**673A Michael-acceptor probe pull-down versus no-probe control in human cells made senescent by induced NRAS Q61R (1 to 231 of 1617)**

Cells were pushed into oncogene-induced senescence by doxycycline-induced expression of mutant NRAS Q61R for 14 days. They were then treated either with DMSO or with a probe based on the aldehyde dehydrogenase inhibitor 673A that carries both an alkyne handle and a more reactive Michael-acceptor warhead. Labelled proteins were clicked to biotin and captured on streptavidin, so proteins enriched over the DMSO control are candidate covalent binders of the probe.

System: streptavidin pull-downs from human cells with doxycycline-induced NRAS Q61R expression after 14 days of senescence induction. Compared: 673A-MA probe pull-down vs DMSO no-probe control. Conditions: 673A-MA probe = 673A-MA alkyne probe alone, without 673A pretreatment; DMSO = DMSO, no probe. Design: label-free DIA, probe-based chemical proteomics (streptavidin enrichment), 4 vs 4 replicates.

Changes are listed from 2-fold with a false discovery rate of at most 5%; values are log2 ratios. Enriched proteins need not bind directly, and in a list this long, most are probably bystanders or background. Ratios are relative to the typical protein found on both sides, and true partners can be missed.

Of 4114 proteins compared, 1617 were enriched.

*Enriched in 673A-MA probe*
{"Symbol": "CD63", "Protein name": "CD63 antigen", "Log2 ratio": "+4.3", "Consistent replicates": "4/4"}
{"Symbol": "SMN1", "Protein name": "Survival motor neuron protein", "Log2 ratio": "+4.3", "Consistent replicates": "4/4"}
{"Symbol": "MTCH1", "Protein name": "Mitochondrial carrier homolog 1", "Log2 ratio": "+4.1", "Consistent replicates": "4/4"}
{"Symbol": "AGPAT1", "Protein name": "1-acyl-sn-glycerol-3-phosphate acyltransferase alpha", "Log2 ratio": "+4.0", "Consistent replicates": "4/4"}
{"Symbol": "PAFAH2", "Protein name": "Platelet-activating factor acetylhydrolase 2, cytoplasmic", "Log2 ratio": "+3.9", "Consistent replicates": "4/4"}
{"Symbol": "TAP1", "Protein name": "Antigen peptide transporter 1", "Log2 ratio": "+3.9", "Consistent replicates": "4/4"}
{"Symbol": "TMX1", "Protein name": "Thioredoxin-related transmembrane protein 1", "Log2 ratio": "+3.9", "Consistent replicates": "4/4"}
{"Symbol": "APOL2", "Protein name": "Apolipoprotein L2", "Log2 ratio": "+3.8", "Consistent replicates": "4/4"}
{"Symbol": "KCTD12", "Protein name": "BTB/POZ domain-containing protein KCTD12", "Log2 ratio": "+3.8", "Consistent replicates": "4/4"}
{"Symbol": "IFIT3", "Protein name": "Interferon-induced protein with tetratricopeptide repeats 3", "Log2 ratio": "+3.7", "Consistent replicates": "4/4"}
{"Symbol": "SNX11", "Protein name": "Sorting nexin-11", "Log2 ratio": "+3.6", "Consistent replicates": "4/4"}
{"Symbol": "LPCAT2", "Protein name": "Lysophosphatidylcholine acyltransferase 2", "Log2 ratio": "+3.6", "Consistent replicates": "4/4"}
{"Symbol": "MAVS", "Protein name": "Mitochondrial antiviral-signaling protein", "Log2 ratio": "+3.6", "Consistent replicates": "4/4"}
{"Symbol": "SPCS2", "Protein name": "Signal peptidase complex subunit 2", "Log2 ratio": "+3.6", "Consistent replicates": "4/4"}
{"Symbol": "RSAD2", "Protein name": "S-adenosylmethionine-dependent nucleotide dehydratase RSAD2", "Log2 ratio": "+3.5", "Consistent replicates": "4/4"}
{"Symbol": "TXNDC12", "Protein name": "Thioredoxin domain-containing protein 12", "Log2 ratio": "+3.5", "Consistent replicates": "4/4"}
{"Symbol": "VKORC1L1", "Protein name": "Vitamin K epoxide reductase complex subunit 1-like protein 1", "Log2 ratio": "+3.5", "Consistent replicates": "4/4"}
{"Symbol": "TXNL1", "Protein name": "Thioredoxin-like protein 1", "Log2 ratio": "+3.5", "Consistent replicates": "4/4"}
{"Symbol": "PDIA4", "Protein name": "Protein disulfide-isomerase A4", "Log2 ratio": "+3.5", "Consistent replicates": "4/4"}
{"Symbol": "HLA-C", "Protein name": "HLA class I histocompatibility antigen, C alpha chain", "Log2 ratio": "+3.4", "Consistent replicates": "4/4"}
{"Symbol": "SHC1", "Protein name": "SHC-transforming protein 1", "Log2 ratio": "+3.4", "Consistent replicates": "4/4"}
{"Symbol": "ALDH1A3", "Protein name": "Retinaldehyde dehydrogenase 3", "Log2 ratio": "+3.4", "Consistent replicates": "4/4"}
{"Symbol": "MTCH2", "Protein name": "Mitochondrial carrier homolog 2", "Log2 ratio": "+3.3", "Consistent replicates": "4/4"}
{"Symbol": "SAAL1", "Protein name": "Protein SAAL1", "Log2 ratio": "+3.3", "Consistent replicates": "4/4"}
{"Symbol": "ALDH3A2", "Protein name": "Aldehyde dehydrogenase family 3 member A2", "Log2 ratio": "+3.3", "Consistent replicates": "4/4"}
{"Symbol": "REEP5", "Protein name": "Receptor expression-enhancing protein 5", "Log2 ratio": "+3.3", "Consistent replicates": "4/4"}
{"Symbol": "STING1", "Protein name": "Stimulator of interferon genes protein", "Log2 ratio": "+3.3", "Consistent replicates": "4/4"}
{"Symbol": "PSMB8", "Protein name": "Proteasome subunit beta type-8", "Log2 ratio": "+3.3", "Consistent replicates": "4/4"}
{"Symbol": "CEPT1", "Protein name": "Choline/ethanolaminephosphotransferase 1", "Log2 ratio": "+3.3", "Consistent replicates": "4/4"}
{"Symbol": "APOOL", "Protein name": "MICOS complex subunit MIC27", "Log2 ratio": "+3.3", "Consistent replicates": "4/4"}
{"Symbol": "IL1B", "Protein name": "Interleukin-1 beta", "Log2 ratio": "+3.3", "Consistent replicates": "4/4"}
{"Symbol": "ALG3", "Protein name": "Dol-P-Man:Man(5)GlcNAc(2)-PP-Dol alpha-1,3-mannosyltransferase", "Log2 ratio": "+3.2", "Consistent replicates": "4/4"}
{"Symbol": "HM13", "Protein name": "Signal peptide peptidase", "Log2 ratio": "+3.2", "Consistent replicates": "4/4"}
{"Symbol": "GPAT3", "Protein name": "Glycerol-3-phosphate acyltransferase 3", "Log2 ratio": "+3.2", "Consistent replicates": "4/4"}
{"Symbol": "SNX8", "Protein name": "Sorting nexin-8", "Log2 ratio": "+3.2", "Consistent replicates": "4/4"}
{"Symbol": "TAP2", "Protein name": "Antigen peptide transporter 2", "Log2 ratio": "+3.2", "Consistent replicates": "4/4"}
{"Symbol": "PRAF2", "Protein name": "PRA1 family protein 2", "Log2 ratio": "+3.2", "Consistent replicates": "4/4"}
{"Symbol": "TMBIM1", "Protein name": "Protein lifeguard 3", "Log2 ratio": "+3.2", "Consistent replicates": "4/4"}
{"Symbol": "GET3", "Protein name": "ATPase GET3", "Log2 ratio": "+3.2", "Consistent replicates": "4/4"}
{"Symbol": "GLIPR2", "Protein name": "Golgi-associated plant pathogenesis-related protein 1", "Log2 ratio": "+3.2", "Consistent replicates": "4/4"}
{"Symbol": "GK", "Protein name": "Glycerol kinase", "Log2 ratio": "+3.1", "Consistent replicates": "4/4"}
{"Symbol": "MAFF", "Protein name": "Transcription factor MafF", "Log2 ratio": "+3.1", "Consistent replicates": "4/4"}
{"Symbol": "HINT3", "Protein name": "Adenosine 5'-monophosphoramidase HINT3", "Log2 ratio": "+3.1", "Consistent replicates": "4/4"}
{"Symbol": "TSPO", "Protein name": "Translocator protein", "Log2 ratio": "+3.1", "Consistent replicates": "4/4"}
{"Symbol": "VMP1", "Protein name": "Vacuole membrane protein 1", "Log2 ratio": "+3.1", "Consistent replicates": "4/4"}
{"Symbol": "GEMIN8", "Protein name": "Gem-associated protein 8", "Log2 ratio": "+3.1", "Consistent replicates": "4/4"}
{"Symbol": "CD44", "Protein name": "CD44 antigen", "Log2 ratio": "+3.1", "Consistent replicates": "4/4"}
{"Symbol": "PRXL2A", "Protein name": "Peroxiredoxin-like 2A", "Log2 ratio": "+3.1", "Consistent replicates": "4/4"}
{"Symbol": "PYGM", "Protein name": "Glycogen phosphorylase, muscle form", "Log2 ratio": "+3.1", "Consistent replicates": "4/4"}
{"Symbol": "PLPP6", "Protein name": "Polyisoprenoid diphosphate/phosphate phosphohydrolase PLPP6", "Log2 ratio": "+3.1", "Consistent replicates": "4/4"}
{"Symbol": "TMX4", "Protein name": "Thioredoxin-related transmembrane protein 4", "Log2 ratio": "+3.1", "Consistent replicates": "4/4"}
{"Symbol": "ESYT2", "Protein name": "Extended synaptotagmin-2", "Log2 ratio": "+3.1", "Consistent replicates": "4/4"}
{"Symbol": "GPX8", "Protein name": "Probable glutathione peroxidase 8", "Log2 ratio": "+3.1", "Consistent replicates": "4/4"}
{"Symbol": "HMOX2", "Protein name": "Heme oxygenase 2", "Log2 ratio": "+3.0", "Consistent replicates": "4/4"}
{"Symbol": "SERPINB8", "Protein name": "Serpin B8", "Log2 ratio": "+3.0", "Consistent replicates": "4/4"}
{"Symbol": "LAS1L", "Protein name": "Ribosomal biogenesis protein LAS1L", "Log2 ratio": "+3.0", "Consistent replicates": "4/4"}
{"Symbol": "CKAP4", "Protein name": "Cytoskeleton-associated protein 4", "Log2 ratio": "+3.0", "Consistent replicates": "4/4"}
{"Symbol": "PTGES2", "Protein name": "Prostaglandin E synthase 2", "Log2 ratio": "+3.0", "Consistent replicates": "4/4"}
{"Symbol": "SQSTM1", "Protein name": "Sequestosome-1", "Log2 ratio": "+3.0", "Consistent replicates": "4/4"}
{"Symbol": "SCAMP2", "Protein name": "Secretory carrier-associated membrane protein 2", "Log2 ratio": "+3.0", "Consistent replicates": "4/4"}
{"Symbol": "SLC1A4", "Protein name": "Neutral amino acid transporter A", "Log2 ratio": "+3.0", "Consistent replicates": "4/4"}
{"Symbol": "PDIA6", "Protein name": "Protein disulfide-isomerase A6", "Log2 ratio": "+3.0", "Consistent replicates": "4/4"}
{"Symbol": "ATP6V1H", "Protein name": "V-type proton ATPase subunit H", "Log2 ratio": "+3.0", "Consistent replicates": "4/4"}
{"Symbol": "NCEH1", "Protein name": "Neutral cholesterol ester hydrolase 1", "Log2 ratio": "+3.0", "Consistent replicates": "4/4"}
{"Symbol": "GPRC5A", "Protein name": "Retinoic acid-induced protein 3", "Log2 ratio": "+3.0", "Consistent replicates": "4/4"}
{"Symbol": "CCT8", "Protein name": "T-complex protein 1 subunit theta", "Log2 ratio": "+3.0", "Consistent replicates": "4/4"}
{"Symbol": "RUSF1", "Protein name": "RUS family member 1", "Log2 ratio": "+3.0", "Consistent replicates": "4/4"}
{"Symbol": "CHPT1", "Protein name": "Cholinephosphotransferase 1", "Log2 ratio": "+2.9", "Consistent replicates": "4/4"}
{"Symbol": "SAMM50", "Protein name": "Sorting and assembly machinery component 50 homolog", "Log2 ratio": "+2.9", "Consistent replicates": "4/4"}
{"Symbol": "LCMT1", "Protein name": "Leucine carboxyl methyltransferase 1", "Log2 ratio": "+2.9", "Consistent replicates": "4/4"}
{"Symbol": "TERT", "Protein name": "Telomerase reverse transcriptase", "Log2 ratio": "+2.9", "Consistent replicates": "4/4"}
{"Symbol": "ITPKC", "Protein name": "Inositol-trisphosphate 3-kinase C", "Log2 ratio": "+2.9", "Consistent replicates": "4/4"}
{"Symbol": "PTRH2", "Protein name": "Peptidyl-tRNA hydrolase 2, mitochondrial", "Log2 ratio": "+2.8", "Consistent replicates": "4/4"}
{"Symbol": "CARS1", "Protein name": "Cysteine--tRNA ligase, cytoplasmic", "Log2 ratio": "+2.8", "Consistent replicates": "4/4"}
{"Symbol": "PRDX1", "Protein name": "Peroxiredoxin-1", "Log2 ratio": "+2.8", "Consistent replicates": "4/4"}
{"Symbol": "UBE2L6", "Protein name": "Ubiquitin/ISG15-conjugating enzyme E2 L6", "Log2 ratio": "+2.8", "Consistent replicates": "4/4"}
{"Symbol": "GOPC", "Protein name": "Golgi-associated PDZ and coiled-coil motif-containing protein", "Log2 ratio": "+2.8", "Consistent replicates": "4/4"}
{"Symbol": "C11orf68", "Protein name": "UPF0696 protein C11orf68", "Log2 ratio": "+2.8", "Consistent replicates": "4/4"}
{"Symbol": "ZCCHC8", "Protein name": "Zinc finger CCHC domain-containing protein 8", "Log2 ratio": "+2.8", "Consistent replicates": "4/4"}
{"Symbol": "TXN", "Protein name": "Thioredoxin", "Log2 ratio": "+2.8", "Consistent replicates": "4/4"}
{"Symbol": "TIGAR", "Protein name": "Fructose-2,6-bisphosphatase TIGAR", "Log2 ratio": "+2.8", "Consistent replicates": "4/4"}
{"Symbol": "ABHD16A", "Protein name": "Phosphatidylserine lipase ABHD16A", "Log2 ratio": "+2.8", "Consistent replicates": "4/4"}
{"Symbol": "ENDOD1", "Protein name": "Endonuclease domain-containing 1 protein", "Log2 ratio": "+2.8", "Consistent replicates": "4/4"}
{"Symbol": "PTPN1", "Protein name": "Tyrosine-protein phosphatase non-receptor type 1", "Log2 ratio": "+2.8", "Consistent replicates": "4/4"}
{"Symbol": "SPNS1", "Protein name": "Protein spinster homolog 1", "Log2 ratio": "+2.8", "Consistent replicates": "4/4"}
{"Symbol": "P4HB", "Protein name": "Protein disulfide-isomerase", "Log2 ratio": "+2.8", "Consistent replicates": "4/4"}
{"Symbol": "SLC67A1", "Protein name": "Solute carrier family 67 member A1", "Log2 ratio": "+2.8", "Consistent replicates": "4/4"}
{"Symbol": "SCCPDH", "Protein name": "Saccharopine dehydrogenase-like oxidoreductase", "Log2 ratio": "+2.8", "Consistent replicates": "4/4"}
{"Symbol": "PLIN2", "Protein name": "Perilipin-2", "Log2 ratio": "+2.8", "Consistent replicates": "4/4"}
{"Symbol": "GYG1", "Protein name": "Glycogenin-1", "Log2 ratio": "+2.8", "Consistent replicates": "4/4"}
{"Symbol": "PCBP1", "Protein name": "Poly(rC)-binding protein 1", "Log2 ratio": "+2.8", "Consistent replicates": "4/4"}
{"Symbol": "ATP5MK", "Protein name": "ATP synthase F(0) complex subunit k, mitochondrial", "Log2 ratio": "+2.7", "Consistent replicates": "4/4"}
{"Symbol": "SPRY4", "Protein name": "Protein sprouty homolog 4", "Log2 ratio": "+2.7", "Consistent replicates": "4/4"}
{"Symbol": "TXNRD1", "Protein name": "Thioredoxin reductase 1, cytoplasmic", "Log2 ratio": "+2.7", "Consistent replicates": "4/4"}
{"Symbol": "NUP50", "Protein name": "Nuclear pore complex protein Nup50", "Log2 ratio": "+2.7", "Consistent replicates": "4/4"}
{"Symbol": "TXNDC5", "Protein name": "Thioredoxin domain-containing protein 5", "Log2 ratio": "+2.7", "Consistent replicates": "4/4"}
{"Symbol": "SRP19", "Protein name": "Signal recognition particle 19 kDa protein", "Log2 ratio": "+2.7", "Consistent replicates": "4/4"}
{"Symbol": "PHGDH", "Protein name": "D-3-phosphoglycerate dehydrogenase", "Log2 ratio": "+2.7", "Consistent replicates": "4/4"}
{"Symbol": "ATOX1", "Protein name": "Copper transport protein ATOX1", "Log2 ratio": "+2.7", "Consistent replicates": "4/4"}
{"Symbol": "PGLS", "Protein name": "6-phosphogluconolactonase", "Log2 ratio": "+2.7", "Consistent replicates": "4/4"}
{"Symbol": "BDH1", "Protein name": "D-beta-hydroxybutyrate dehydrogenase, mitochondrial", "Log2 ratio": "+2.7", "Consistent replicates": "4/4"}
{"Symbol": "TMT1B", "Protein name": "Thiol S-methyltransferase TMT1B", "Log2 ratio": "+2.7", "Consistent replicates": "4/4"}
{"Symbol": "TMEM11", "Protein name": "Transmembrane protein 11, mitochondrial", "Log2 ratio": "+2.7", "Consistent replicates": "4/4"}
{"Symbol": "SELENOK", "Protein name": "Selenoprotein K", "Log2 ratio": "+2.7", "Consistent replicates": "4/4"}
{"Symbol": "RETSAT", "Protein name": "All-trans-retinol 13,14-reductase", "Log2 ratio": "+2.6", "Consistent replicates": "4/4"}
{"Symbol": "OCIAD2", "Protein name": "OCIA domain-containing protein 2", "Log2 ratio": "+2.6", "Consistent replicates": "4/4"}
{"Symbol": "SERPINB2", "Protein name": "Plasminogen activator inhibitor 2", "Log2 ratio": "+2.6", "Consistent replicates": "4/4"}
{"Symbol": "SLC25A40", "Protein name": "Mitochondrial glutathione transporter SLC25A40", "Log2 ratio": "+2.6", "Consistent replicates": "4/4"}
{"Symbol": "SEC11A", "Protein name": "Signal peptidase complex catalytic subunit SEC11A", "Log2 ratio": "+2.6", "Consistent replicates": "4/4"}
{"Symbol": "CDK5", "Protein name": "Cyclin-dependent kinase 5", "Log2 ratio": "+2.6", "Consistent replicates": "4/4"}
{"Symbol": "PPP2R2A", "Protein name": "Serine/threonine-protein phosphatase 2A 55 kDa regulatory subunit B alpha isoform", "Log2 ratio": "+2.6", "Consistent replicates": "4/4"}
{"Symbol": "SLC27A3", "Protein name": "Long-chain fatty acid transport protein 3", "Log2 ratio": "+2.6", "Consistent replicates": "4/4"}
{"Symbol": "TMCC3", "Protein name": "Transmembrane and coiled-coil domain protein 3", "Log2 ratio": "+2.6", "Consistent replicates": "4/4"}
{"Symbol": "DHX32", "Protein name": "Putative pre-mRNA-splicing factor ATP-dependent RNA helicase DHX32", "Log2 ratio": "+2.6", "Consistent replicates": "4/4"}
{"Symbol": "PEF1", "Protein name": "Peflin", "Log2 ratio": "+2.6", "Consistent replicates": "4/4"}

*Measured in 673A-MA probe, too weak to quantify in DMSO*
{"Gene name": "MIEN1", "Protein": "Migration and invasion enhancer 1", "Replicates detected": "4/4"}
{"Gene name": "MLANA", "Protein": "Melanoma antigen recognized by T-cells 1", "Replicates detected": "4/4"}
{"Gene name": "SELENOT", "Protein": "Thioredoxin reductase-like selenoprotein T", "Replicates detected": "4/4"}
{"Gene name": "SARAF", "Protein": "Store-operated calcium entry-associated regulatory factor", "Replicates detected": "4/4"}
{"Gene name": "RBPMS", "Protein": "RNA-binding protein with multiple splicing", "Replicates detected": "4/4"}
{"Gene name": "QKI", "Protein": "KH domain-containing RNA-binding protein QKI", "Replicates detected": "4/4"}
{"Gene name": "SLC66A3", "Protein": "Solute carrier family 66 member 3", "Replicates detected": "4/4"}
{"Gene name": "MON1A", "Protein": "Vacuolar fusion protein MON1 homolog A", "Replicates detected": "4/4"}
{"Gene name": "CACYBP", "Protein": "Calcyclin-binding protein", "Replicates detected": "4/4"}
{"Gene name": "C11orf96", "Protein": "Uncharacterized protein C11orf96", "Replicates detected": "4/4"}
{"Gene name": "BABAM1", "Protein": "BRISC and BRCA1-A complex member 1", "Replicates detected": "4/4"}
{"Gene name": "CEND1", "Protein": "Cell cycle exit and neuronal differentiation protein 1", "Replicates detected": "4/4"}
{"Gene name": "DES", "Protein": "Desmin", "Replicates detected": "4/4"}
{"Gene name": "PPP2R5C", "Protein": "Serine/threonine-protein phosphatase 2A 56 kDa regulatory subunit gamma isoform", "Replicates detected": "4/4"}
{"Gene name": "BST2", "Protein": "Bone marrow stromal antigen 2", "Replicates detected": "4/4"}
{"Gene name": "ARL6IP1", "Protein": "ADP-ribosylation factor-like protein 6-interacting protein 1", "Replicates detected": "4/4"}
{"Gene name": "UBAC2", "Protein": "Ubiquitin-associated domain-containing protein 2", "Replicates detected": "4/4"}
{"Gene name": "MUL1", "Protein": "Mitochondrial ubiquitin ligase activator of NFKB 1", "Replicates detected": "4/4"}
{"Gene name": "CTSH", "Protein": "Pro-cathepsin H", "Replicates detected": "4/4"}
{"Gene name": "BID", "Protein": "BH3-interacting domain death agonist", "Replicates detected": "4/4"}
{"Gene name": "CCDC71L", "Protein": "Coiled-coil domain-containing protein 71L", "Replicates detected": "4/4"}
{"Gene name": "WIPI2", "Protein": "WD repeat domain phosphoinositide-interacting protein 2", "Replicates detected": "4/4"}
{"Gene name": "SPG21", "Protein": "Maspardin", "Replicates detected": "4/4"}
{"Gene name": "HLA-H", "Protein": "Putative HLA class I histocompatibility antigen, alpha chain H", "Replicates detected": "4/4"}
{"Gene name": "STARD7", "Protein": "StAR-related lipid transfer protein 7, mitochondrial", "Replicates detected": "4/4"}
{"Gene name": "BICRA", "Protein": "BRD4-interacting chromatin-remodeling complex-associated protein", "Replicates detected": "4/4"}
{"Gene name": "UVRAG", "Protein": "UV radiation resistance-associated gene protein", "Replicates detected": "4/4"}
{"Gene name": "RSAD1", "Protein": "Radical S-adenosyl methionine domain-containing protein 1, mitochondrial", "Replicates detected": "4/4"}
{"Gene name": "MTFR1L", "Protein": "Mitochondrial fission regulator 1-like", "Replicates detected": "4/4"}
{"Gene name": "NCKAP5L", "Protein": "Nck-associated protein 5-like", "Replicates detected": "4/4"}
{"Gene name": "NOSIP", "Protein": "Nitric oxide synthase-interacting protein", "Replicates detected": "4/4"}
{"Gene name": "IFITM3", "Protein": "Interferon-induced transmembrane protein 3", "Replicates detected": "4/4"}
{"Gene name": "LMBR1", "Protein": "Limb region 1 protein homolog", "Replicates detected": "4/4"}
{"Gene name": "TMEM41A", "Protein": "Transmembrane protein 41A", "Replicates detected": "4/4"}
{"Gene name": "PKN2", "Protein": "Serine/threonine-protein kinase N2", "Replicates detected": "4/4"}
{"Gene name": "NBR1", "Protein": "Next to BRCA1 gene 1 protein", "Replicates detected": "4/4"}
{"Gene name": "MTG1", "Protein": "Mitochondrial ribosome-associated GTPase 1", "Replicates detected": "4/4"}
{"Gene name": "TMEM222", "Protein": "Transmembrane protein 222", "Replicates detected": "4/4"}
{"Gene name": "SCARB1", "Protein": "Scavenger receptor class B member 1", "Replicates detected": "4/4"}
{"Gene name": "SLC37A4", "Protein": "Glucose-6-phosphate exchanger SLC37A4", "Replicates detected": "4/4"}
{"Gene name": "UCKL1", "Protein": "Uridine-cytidine kinase-like 1", "Replicates detected": "4/4"}
{"Gene name": "KIAA0930", "Protein": "Uncharacterized protein KIAA0930", "Replicates detected": "4/4"}
{"Gene name": "DDX3Y", "Protein": "ATP-dependent RNA helicase DDX3Y", "Replicates detected": "4/4"}
{"Gene name": "NOL11", "Protein": "Nucleolar protein 11", "Replicates detected": "4/4"}
{"Gene name": "ARMC6", "Protein": "Armadillo repeat-containing protein 6", "Replicates detected": "4/4"}
{"Gene name": "CCS", "Protein": "Copper chaperone for superoxide dismutase", "Replicates detected": "4/4"}
{"Gene name": "MAPKAPK3", "Protein": "MAP kinase-activated protein kinase 3", "Replicates detected": "4/4"}
{"Gene name": "DCAF16", "Protein": "DDB1- and CUL4-associated factor 16", "Replicates detected": "4/4"}
{"Gene name": "TYR", "Protein": "Tyrosinase", "Replicates detected": "4/4"}
{"Gene name": "CD81", "Protein": "CD81 antigen", "Replicates detected": "4/4"}
{"Gene name": "UST", "Protein": "Uronyl 2-sulfotransferase", "Replicates detected": "4/4"}
{"Gene name": "MRPS18B", "Protein": "Small ribosomal subunit protein mS40", "Replicates detected": "4/4"}
{"Gene name": "RNF26", "Protein": "E3 ubiquitin-protein ligase RNF26", "Replicates detected": "4/4"}
{"Gene name": "MRPL22", "Protein": "Large ribosomal subunit protein uL22m", "Replicates detected": "4/4"}
{"Gene name": "PNPLA3", "Protein": "1-acylglycerol-3-phosphate O-acyltransferase PNPLA3", "Replicates detected": "4/4"}
{"Gene name": "MTERF4", "Protein": "Transcription termination factor 4, mitochondrial", "Replicates detected": "4/4"}
{"Gene name": "COPRS", "Protein": "Coordinator of PRMT5 and differentiation stimulator", "Replicates detected": "4/4"}
{"Gene name": "MKKS", "Protein": "Molecular chaperone MKKS", "Replicates detected": "4/4"}
{"Gene name": "TVP23B", "Protein": "Golgi apparatus membrane protein TVP23 homolog B", "Replicates detected": "4/4"}
{"Gene name": "AAR2", "Protein": "Protein AAR2 homolog", "Replicates detected": "4/4"}
{"Gene name": "TRIM63", "Protein": "E3 ubiquitin-protein ligase TRIM63", "Replicates detected": "4/4"}
{"Gene name": "TRIM5", "Protein": "Tripartite motif-containing protein 5", "Replicates detected": "4/4"}
{"Gene name": "IFI35", "Protein": "Interferon-induced 35 kDa protein", "Replicates detected": "4/4"}
{"Gene name": "EURL", "Protein": "Protein EURL homolog", "Replicates detected": "4/4"}
{"Gene name": "MRRF", "Protein": "Ribosome-recycling factor, mitochondrial", "Replicates detected": "4/4"}
{"Gene name": "NDUFB1", "Protein": "NADH dehydrogenase [ubiquinone] 1 beta subcomplex subunit 1", "Replicates detected": "4/4"}
{"Gene name": "NANP", "Protein": "N-acylneuraminate-9-phosphatase", "Replicates detected": "4/4"}
{"Gene name": "HNRNPLL", "Protein": "Heterogeneous nuclear ribonucleoprotein L-like", "Replicates detected": "4/4"}
{"Gene name": "NAT14", "Protein": "Probable N-acetyltransferase 14", "Replicates detected": "4/4"}
{"Gene name": "SPICE1", "Protein": "Spindle and centriole-associated protein 1", "Replicates detected": "4/4"}
{"Gene name": "VPS28", "Protein": "Vacuolar protein sorting-associated protein 28 homolog", "Replicates detected": "4/4"}
{"Gene name": "METTL26", "Protein": "Methyltransferase-like 26", "Replicates detected": "4/4"}
{"Gene name": "SMAP1", "Protein": "Stromal membrane-associated protein 1", "Replicates detected": "4/4"}
{"Gene name": "RBFA", "Protein": "Putative ribosome-binding factor A, mitochondrial", "Replicates detected": "4/4"}
{"Gene name": "STOML1", "Protein": "Stomatin-like protein 1", "Replicates detected": "4/4"}
{"Gene name": "SNRK", "Protein": "SNF-related serine/threonine-protein kinase", "Replicates detected": "4/4"}
{"Gene name": "PLPP3", "Protein": "Phospholipid phosphatase 3", "Replicates detected": "4/4"}
{"Gene name": "SYVN1", "Protein": "E3 ubiquitin-protein ligase synoviolin", "Replicates detected": "4/4"}
{"Gene name": "SAYSD1", "Protein": "SAYSvFN domain-containing protein 1", "Replicates detected": "4/4"}
{"Gene name": "NCOA5", "Protein": "Nuclear receptor coactivator 5", "Replicates detected": "4/4"}
{"Gene name": "PDIA5", "Protein": "Protein disulfide-isomerase A5", "Replicates detected": "4/4"}
{"Gene name": "NACC1", "Protein": "Nucleus accumbens-associated protein 1", "Replicates detected": "4/4"}
{"Gene name": "KLHL21", "Protein": "Kelch-like protein 21", "Replicates detected": "4/4"}
{"Gene name": "ZFP36", "Protein": "mRNA decay activator protein ZFP36", "Replicates detected": "4/4"}
{"Gene name": "ZNF326", "Protein": "DBIRD complex subunit ZNF326", "Replicates detected": "4/4"}
{"Gene name": "SUPT3H", "Protein": "Transcription initiation protein SPT3 homolog", "Replicates detected": "4/4"}
{"Gene name": "TMEM179B", "Protein": "Transmembrane protein 179B", "Replicates detected": "4/4"}
{"Gene name": "TANK", "Protein": "TRAF family member-associated NF-kappa-B activator", "Replicates detected": "4/4"}
{"Gene name": "DCTPP1", "Protein": "dCTP pyrophosphatase 1", "Replicates detected": "4/4"}
{"Gene name": "TMEM181", "Protein": "Transmembrane protein 181", "Replicates detected": "4/4"}
{"Gene name": "SCAMP1", "Protein": "Secretory carrier-associated membrane protein 1", "Replicates detected": "4/4"}
{"Gene name": "CREB1", "Protein": "Cyclic AMP-responsive element-binding protein 1", "Replicates detected": "4/4"}
{"Gene name": "SEPSECS", "Protein": "O-phosphoseryl-tRNA(Sec) selenium transferase", "Replicates detected": "4/4"}
{"Gene name": "TNRC6B", "Protein": "Trinucleotide repeat-containing gene 6B protein", "Replicates detected": "4/4"}
{"Gene name": "PLA2G4C", "Protein": "Cytosolic phospholipase A2 gamma", "Replicates detected": "4/4"}
{"Gene name": "FNTB", "Protein": "Protein farnesyltransferase subunit beta", "Replicates detected": "4/4"}
{"Gene name": "TRAM2", "Protein": "Translocating chain-associated membrane protein 2", "Replicates detected": "4/4"}
{"Gene name": "SLC25A30", "Protein": "Kidney mitochondrial carrier protein 1", "Replicates detected": "4/4"}
{"Gene name": "ABHD5", "Protein": "1-acylglycerol-3-phosphate O-acyltransferase ABHD5", "Replicates detected": "4/4"}
{"Gene name": "AKT1S1", "Protein": "Proline-rich AKT1 substrate 1", "Replicates detected": "4/4"}
{"Gene name": "IRF7", "Protein": "Interferon regulatory factor 7", "Replicates detected": "4/4"}
{"Gene name": "CDK17", "Protein": "Cyclin-dependent kinase 17", "Replicates detected": "4/4"}
{"Gene name": "BSDC1", "Protein": "BSD domain-containing protein 1", "Replicates detected": "4/4"}
{"Gene name": "SEC22A", "Protein": "Vesicle-trafficking protein SEC22a", "Replicates detected": "4/4"}
{"Gene name": "SPATA2", "Protein": "Spermatogenesis-associated protein 2", "Replicates detected": "4/4"}
{"Gene name": "TMEM164", "Protein": "Transmembrane protein 164", "Replicates detected": "4/4"}
{"Gene name": "POM121", "Protein": "Nuclear envelope pore membrane protein POM 121", "Replicates detected": "4/4"}
{"Gene name": "SERINC5", "Protein": "Serine incorporator 5", "Replicates detected": "4/4"}
{"Gene name": "COQ4", "Protein": "Ubiquinone biosynthesis protein COQ4 homolog, mitochondrial", "Replicates detected": "4/4"}
{"Gene name": "CYTH2", "Protein": "Cytohesin-2", "Replicates detected": "4/4"}
{"Gene name": "APOBEC3F", "Protein": "DNA dC->dU-editing enzyme APOBEC-3F", "Replicates detected": "4/4"}
{"Gene name": "SCO1", "Protein": "Protein SCO1 homolog, mitochondrial", "Replicates detected": "4/4"}
{"Gene name": "GGT7", "Protein": "Glutathione hydrolase 7", "Replicates detected": "4/4"}
{"Gene name": "CYSTM1", "Protein": "Cysteine-rich and transmembrane domain-containing protein 1", "Replicates detected": "4/4"}
{"Gene name": "RIPK1", "Protein": "Receptor-interacting serine/threonine-protein kinase 1", "Replicates detected": "4/4"}
{"Gene name": "UGCG", "Protein": "Ceramide glucosyltransferase", "Replicates detected": "4/4"}

ALDH1A3 and ALDH3A2 are enriched about tenfold. Alongside them are thiol oxidoreductases (TMX1, TXNDC12, PDIA4, TXNL1), as expected for a cysteine-reactive warhead. Interferon and antigen-presentation proteins such as IFIT3, RSAD2, STING1, MAVS, PSMB8, TAP1 and HLA-C are also enriched, which is consistent with the inflammatory programme of senescent cells, and the melanocyte marker MLANA was detected only with the probe.